# Polar metabolites in human K562 cells at 100 nM versus 2000 nM folic acid

K562 human leukaemia cells with erythroid features were cultured for 48 hours in RPMI with either 100 nM or 2000 nM folic acid. Polar metabolites were then measured by LC-MS. Folate-derived 10-formyl-tetrahydrofolate is needed for two steps of de novo purine synthesis, the steps that consume glycinamide ribonucleotide and AICAR.

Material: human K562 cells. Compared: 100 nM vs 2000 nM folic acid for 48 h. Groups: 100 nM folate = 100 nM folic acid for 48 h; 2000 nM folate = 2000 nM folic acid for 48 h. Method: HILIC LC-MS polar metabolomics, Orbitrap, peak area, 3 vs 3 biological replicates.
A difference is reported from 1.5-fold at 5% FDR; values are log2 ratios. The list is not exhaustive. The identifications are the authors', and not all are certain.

Of 132 compounds compared, 5 were higher and 3 lower in “100 nM folate” than in “2000 nM folate”.

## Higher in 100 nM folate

| molecule | log2 fold change | replicates agreeing |
| --- | --- | --- |
| AICAR | +3.2 | 3/3 |
| Glycineamide ribonucleotide | +1.6 | 3/3 |
| Ribose 1-phosphate | +1.3 | 3/3 |
| IMP | +1.1 | 3/3 |
| Serine | +1.0 | 3/3 |

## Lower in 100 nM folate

| molecule | log2 fold change | replicates agreeing |
| --- | --- | --- |
| Cytidine | -0.8 | 3/3 |
| Glycerophosphocholine | -0.7 | 3/3 |
| Guanine | -0.6 | 3/3 |

Even this mild reduction in folic acid raises AICAR about ninefold and glycinamide ribonucleotide threefold. This points to a slowdown at the folate-dependent purine synthesis steps. Serine also increases, consistent with reduced flux through serine hydroxymethyltransferase.